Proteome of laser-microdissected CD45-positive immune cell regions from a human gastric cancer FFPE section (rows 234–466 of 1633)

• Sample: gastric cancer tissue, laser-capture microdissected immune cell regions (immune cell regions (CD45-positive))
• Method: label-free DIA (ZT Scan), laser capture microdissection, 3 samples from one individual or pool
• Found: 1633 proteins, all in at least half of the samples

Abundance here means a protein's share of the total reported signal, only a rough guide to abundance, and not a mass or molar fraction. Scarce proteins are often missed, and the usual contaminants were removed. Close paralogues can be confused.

Rank	Gene	Name	Share (%)
234	HINT1	Adenosine 5'-monophosphoramidase HINT1	0.035
235	PSMD11	26S proteasome non-ATPase regulatory subunit 11	0.035
236	TUBA4A	Tubulin alpha-4A chain	0.035
237	ANXA7	Annexin A7	0.035
238	ACTR2	Actin-related protein 2	0.035
239	RAP1B	Ras-related protein Rap-1b	0.035
240	RPL35A	Large ribosomal subunit protein eL33	0.035
241	IGLC2/IGLC3	Immunoglobulin lambda constant 2	0.035
242	SOD2	Superoxide dismutase [Mn], mitochondrial	0.034
243	RPS6	Small ribosomal subunit protein eS6	0.034
244	SNRPD2	Small nuclear ribonucleoprotein Sm D2	0.034
245	TKT	Transketolase	0.034
246	DPYSL3	Dihydropyrimidinase-related protein 3	0.034
247	CCT7	T-complex protein 1 subunit eta	0.034
248	RAB1A	Ras-related protein Rab-1A	0.034
249	SRSF2	Serine/arginine-rich splicing factor 2	0.034
250	TMEM109	Voltage-gated monoatomic cation channel TMEM109	0.034
251	WDR91	WD repeat-containing protein 91	0.034
252	LTBP2	Latent-transforming growth factor beta-binding protein 2	0.034
253	RAB11B	Ras-related protein Rab-11B	0.033
254	EFEMP1	EGF-containing fibulin-like extracellular matrix protein 1	0.033
255	MVP	Major vault protein	0.033
256	UBE2I	SUMO-conjugating enzyme UBC9	0.033
257	ABHD14B	Putative protein-lysine deacylase ABHD14B	0.033
258	CYB5R3	NADH-cytochrome b5 reductase 3	0.032
259	FN1	Fibronectin	0.032
260	ACTN4	Alpha-actinin-4	0.032
261	CCT3	T-complex protein 1 subunit gamma	0.032
262	EIF3E	Eukaryotic translation initiation factor 3 subunit E	0.032
263	A1BG	Alpha-1B-glycoprotein	0.032
264	S100A11	Protein S100-A11	0.032
265	SLC25A24	Mitochondrial adenyl nucleotide antiporter SLC25A24	0.032
266	GIMAP4	GTPase IMAP family member 4	0.032
267	SNRPD3	Small nuclear ribonucleoprotein Sm D3	0.032
268	GOT2	Aspartate aminotransferase, mitochondrial	0.032
269	TMPO	Lamina-associated polypeptide 2, isoforms beta/gamma	0.031
270	CSK	Tyrosine-protein kinase CSK	0.031
271	STIP1	Stress-induced-phosphoprotein 1	0.031
272	PCBP1	Poly(rC)-binding protein 1	0.031
273	XRCC5	X-ray repair cross-complementing protein 5	0.031
274	DHX9	ATP-dependent RNA helicase A	0.03
275	RPL26/RPL26L1	Large ribosomal subunit protein uL24	0.03
276	LUM	Lumican	0.03
277	HNRNPL	Heterogeneous nuclear ribonucleoprotein L	0.03
278	TCP1	T-complex protein 1 subunit alpha	0.03
279	CAPZB	F-actin-capping protein subunit beta	0.03
280	PTBP1	Polypyrimidine tract-binding protein 1	0.029
281	HNRNPK	Heterogeneous nuclear ribonucleoprotein K	0.029
282	PRDX2	Peroxiredoxin-2	0.029
283	PEBP1	Phosphatidylethanolamine-binding protein 1	0.029
284	GSR	Glutathione reductase, mitochondrial	0.029
285	TPR	Nucleoprotein TPR	0.029
286	ARPC1B	Actin-related protein 2/3 complex subunit 1B	0.029
287	PARP1	Poly [ADP-ribose] polymerase 1	0.029
288	CCT6A	T-complex protein 1 subunit zeta	0.029
289	CCT2	T-complex protein 1 subunit beta	0.028
290	SRSF7	Serine/arginine-rich splicing factor 7	0.028
291	PLA2G2A	Phospholipase A2, membrane associated	0.028
292	RPL23	Large ribosomal subunit protein uL14	0.028
293	CTSD	Cathepsin D	0.028
294	ALDH9A1	4-trimethylaminobutyraldehyde dehydrogenase	0.028
295	DNM2	Dynamin-2	0.028
296	RPL18	Large ribosomal subunit protein eL18	0.028
297	VCL	Vinculin	0.028
298	FUBP1	Far upstream element-binding protein 1	0.028
299	CAT	Catalase	0.028
300	GCA	Grancalcin	0.028
301	LBR	Delta(14)-sterol reductase LBR	0.028
302	ACAT1	Acetyl-CoA acetyltransferase, mitochondrial	0.028
303	RPL7	Large ribosomal subunit protein uL30	0.028
304	HLA-DRA	HLA class II histocompatibility antigen, DR alpha chain	0.028
305	EEF1D	Elongation factor 1-delta	0.028
306	TGFBI	Transforming growth factor-beta-induced protein ig-h3	0.028
307	DDX1	ATP-dependent RNA helicase DDX1	0.027
308	SNRNP70	U1 small nuclear ribonucleoprotein 70 kDa	0.027
309	RPL27	Large ribosomal subunit protein eL27	0.027
310	TOGARAM1	TOG array regulator of axonemal microtubules protein 1	0.027
311	COPB2	Coatomer subunit beta'	0.027
312	AKR1B15	Aldo-keto reductase family 1 member B15	0.027
313	UBA1	Ubiquitin-like modifier-activating enzyme 1	0.027
314	DLAT	Dihydrolipoyllysine-residue acetyltransferase component of pyruvate dehydrogenase complex, mitochondrial	0.027
315	SAMHD1	Deoxynucleoside triphosphate triphosphohydrolase SAMHD1	0.027
316	SND1	Staphylococcal nuclease domain-containing protein 1	0.027
317	CCT4	T-complex protein 1 subunit delta	0.027
318	TUBB6	Tubulin beta-6 chain	0.026
319	LMAN2	Vesicular integral-membrane protein VIP36	0.026
320	RPL15	Large ribosomal subunit protein eL15	0.026
321	AP2S1	AP-2 complex subunit sigma	0.026
322	SHMT2	Serine hydroxymethyltransferase, mitochondrial	0.026
323	SPCS2	Signal peptidase complex subunit 2	0.026
324	PTPRC	Receptor-type tyrosine-protein phosphatase C	0.026
325	NIPSNAP2	Protein NipSnap homolog 2	0.026
326	GLS	Glutaminase kidney isoform, mitochondrial	0.026
327	DPYSL2	Dihydropyrimidinase-related protein 2	0.026
328	PTPRCAP	Protein tyrosine phosphatase receptor type C-associated protein	0.026
329	HP1BP3	Heterochromatin protein 1-binding protein 3	0.025
330	DDOST	Dolichyl-diphosphooligosaccharide--protein glycosyltransferase 48 kDa subunit	0.025
331	INPP5D	Phosphatidylinositol 3,4,5-trisphosphate 5-phosphatase 1	0.025
332	KPNB1	Importin subunit beta-1	0.025
333	ANP32A	Acidic leucine-rich nuclear phosphoprotein 32 family member A	0.025
334	MYL12B/MYL12A	Myosin regulatory light chain 12B	0.024
335	UBE2N	Ubiquitin-conjugating enzyme E2 N	0.024
336	RPS20	Small ribosomal subunit protein uS10	0.024
337	RSL1D1	Ribosomal L1 domain-containing protein 1	0.024
338	PPA1	Inorganic pyrophosphatase	0.024
339	SPTAN1	Spectrin alpha chain, non-erythrocytic 1	0.024
340	PSMB2	Proteasome subunit beta type-2	0.024
341	RPS5	Small ribosomal subunit protein uS7	0.024
342	RAB8A	Ras-related protein Rab-8A	0.024
343	ELMO1	Engulfment and cell motility protein 1	0.024
344	SFPQ	Splicing factor, proline- and glutamine-rich	0.024
345	AKR1A1	Aldo-keto reductase family 1 member A1	0.024
346	RPL18A	Large ribosomal subunit protein eL20	0.024
347	LRPPRC	Leucine-rich PPR motif-containing protein, mitochondrial	0.024
348	EIF4B	Eukaryotic translation initiation factor 4B	0.024
349	VPS35	Vacuolar protein sorting-associated protein 35	0.024
350	PSMB10	Proteasome subunit beta type-10	0.024
351	DNPH1	5-hydroxymethyl-dUMP N-hydrolase	0.024
352	S100A9	Protein S100-A9	0.024
353	IGHV4-61/IGHV4-39/IGHV4-59/…	Immunoglobulin heavy variable 4-61	0.024
354	LAMA5	Laminin subunit alpha-5	0.024
355	TALDO1	Transaldolase	0.023
356	G6PD	Glucose-6-phosphate 1-dehydrogenase	0.023
357	PCMT1	Protein-L-isoaspartate(D-aspartate) O-methyltransferase	0.023
358	GLUD1	Glutamate dehydrogenase 1, mitochondrial	0.023
359	YWHAE	14-3-3 protein epsilon	0.023
360	DYNC1H1	Cytoplasmic dynein 1 heavy chain 1	0.023
361	ATP5F1C	ATP synthase F(1) complex subunit gamma, mitochondrial	0.023
362	ADH5	Alcohol dehydrogenase class-3	0.023
363	MOB1A	MOB kinase activator 1A	0.023
364	GLO1	Lactoylglutathione lyase	0.023
365	PA2G4	Proliferation-associated protein 2G4	0.023
366	AK2	Adenylate kinase 2, mitochondrial	0.023
367	ATIC	Bifunctional purine biosynthesis protein ATIC	0.023
368	GSTO1	Glutathione S-transferase omega-1	0.023
369	NOP56	Nucleolar protein 56	0.023
370	A2M	Alpha-2-macroglobulin	0.022
371	BUB3	Mitotic checkpoint protein BUB3	0.022
372	FGB	Fibrinogen beta chain	0.022
373	IGHV3-74	Immunoglobulin heavy variable 3-74	0.022
374	RBBP4	Histone-binding protein RBBP4	0.022
375	SRI	Sorcin	0.022
376	APMAP	Adipocyte plasma membrane-associated protein	0.022
377	DCPS	m7GpppX diphosphatase	0.022
378	AKR1B1	Aldo-keto reductase family 1 member B1	0.022
379	PDIA6	Protein disulfide-isomerase A6	0.022
380	IL16	Pro-interleukin-16	0.022
381	HMGB1	High mobility group protein B1	0.021
382	COX6C	Cytochrome c oxidase subunit 6C	0.021
383	PAFAH1B2	Platelet-activating factor acetylhydrolase IB subunit alpha2	0.021
384	MPO	Myeloperoxidase	0.021
385	HNRNPM	Heterogeneous nuclear ribonucleoprotein M	0.021
386	RPS11	Small ribosomal subunit protein uS17	0.021
387	RPS3A	Small ribosomal subunit protein eS1	0.021
388	CALD1	Caldesmon	0.021
389	CPSF6	Cleavage and polyadenylation specificity factor subunit 6	0.021
390	HLA-DQB1	HLA class II histocompatibility antigen, DQ beta 1 chain	0.021
391	UBE2V1	Ubiquitin-conjugating enzyme E2 variant 1	0.021
392	IMPDH2	Inosine-5'-monophosphate dehydrogenase 2	0.021
393	KRT19	Keratin, type I cytoskeletal 19	0.021
394	HP	Haptoglobin	0.021
395	TUBA3C/TUBA3D	Tubulin alpha-3C chain	0.021
396	SSBP1	Single-stranded DNA-binding protein, mitochondrial	0.021
397	RPS27/RPS27L	Small ribosomal subunit protein eS27	0.021
398	CAPZA2	F-actin-capping protein subunit alpha-2	0.02
399	SERPINA1	Alpha-1-antitrypsin	0.02
400	ATP5MF	ATP synthase F(0) complex subunit f, mitochondrial	0.02
401	RAB7A	Ras-related protein Rab-7a	0.02
402	HADHA	Trifunctional enzyme subunit alpha, mitochondrial	0.02
403	PGM2	Phosphopentomutase	0.02
404	EPRS1	Bifunctional glutamate/proline--tRNA ligase	0.02
405	PSMB1	Proteasome subunit beta type-1	0.02
406	DDX5	Probable ATP-dependent RNA helicase DDX5	0.02
407	CAPZA1	F-actin-capping protein subunit alpha-1	0.02
408	RPS7	Small ribosomal subunit protein eS7	0.02
409	RBMX	RNA-binding motif protein, X chromosome	0.02
410	CTBP1	C-terminal-binding protein 1	0.02
411	ARG1	Arginase-1	0.02
412	RPL14	Large ribosomal subunit protein eL14	0.02
413	ATM	Serine-protein kinase ATM	0.02
414	P4HB	Protein disulfide-isomerase	0.019
415	NME2	Nucleoside diphosphate kinase B	0.019
416	ANXA4	Annexin A4	0.019
417	ATP2A2	Sarcoplasmic/endoplasmic reticulum calcium ATPase 2	0.019
418	SEPTIN1	Septin-1	0.019
419	TXNDC5	Thioredoxin domain-containing protein 5	0.019
420	EIF4A3	Eukaryotic initiation factor 4A-III	0.019
421	HNRNPF	Heterogeneous nuclear ribonucleoprotein F	0.019
422	VDAC1	Non-selective voltage-gated ion channel VDAC1	0.019
423	PRPS1	Ribose-phosphate pyrophosphokinase 1	0.019
424	EHD1	EH domain-containing protein 1	0.019
425	RPL31	Large ribosomal subunit protein eL31	0.019
426	GZMK	Granzyme K	0.019
427	LAMA4	Laminin subunit alpha-4	0.019
428	ATP6V1A	V-type proton ATPase catalytic subunit A	0.019
429	RPL30	Large ribosomal subunit protein eL30	0.019
430	KHSRP	Far upstream element-binding protein 2	0.019
431	HNRNPH1	Heterogeneous nuclear ribonucleoprotein H	0.019
432	DDX17	Probable ATP-dependent RNA helicase DDX17	0.019
433	PPP2R1A	Serine/threonine-protein phosphatase 2A 65 kDa regulatory subunit A alpha isoform	0.019
434	PDHA1	Pyruvate dehydrogenase E1 component subunit alpha, somatic form, mitochondrial	0.019
435	STAT1	Signal transducer and activator of transcription 1-alpha/beta	0.019
436	MDH1	Malate dehydrogenase, cytoplasmic	0.019
437	RPS8	Small ribosomal subunit protein eS8	0.019
438	PTMA	Prothymosin alpha	0.019
439	SNRPA	U1 small nuclear ribonucleoprotein A	0.019
440	RPL38	Large ribosomal subunit protein eL38	0.019
441	RNPEP	Aminopeptidase B	0.019
442	CBR1	Carbonyl reductase [NADPH] 1	0.018
443	COL14A1	Collagen alpha-1(XIV) chain	0.018
444	TSTD1	Thiosulfate:glutathione sulfurtransferase	0.018
445	JUP	Junction plakoglobin	0.018
446	LAMC1	Laminin subunit gamma-1	0.018
447	GPI	Glucose-6-phosphate isomerase	0.018
448	AMBP	Protein AMBP	0.018
449	PABPC1	Polyadenylate-binding protein 1	0.018
450	SERPINA3	Alpha-1-antichymotrypsin	0.018
451	PGAM1	Phosphoglycerate mutase 1	0.018
452	PSMB4	Proteasome subunit beta type-4	0.018
453	DERL1	Derlin-1	0.018
454	OGT	UDP-N-acetylglucosamine--peptide N-acetylglucosaminyltransferase 110 kDa subunit	0.018
455	S100A8	Protein S100-A8	0.018
456	NAP1L4	Nucleosome assembly protein 1-like 4	0.018
457	RPL35	Large ribosomal subunit protein uL29	0.018
458	CYFIP1	Cytoplasmic FMR1-interacting protein 1	0.018
459	RNH1	Ribonuclease inhibitor	0.018
460	CPNE1	Copine-1	0.018
461	CANX	Calnexin	0.018
462	GNG12	Guanine nucleotide-binding protein G(I)/G(S)/G(O) subunit gamma-12	0.018
463	SOD3	Extracellular superoxide dismutase [Cu-Zn]	0.018
464	FLII	Protein flightless-1 homolog	0.018
465	OTUB1	Ubiquitin thioesterase OTUB1	0.018
466	AHNAK	Neuroblast differentiation-associated protein AHNAK	0.018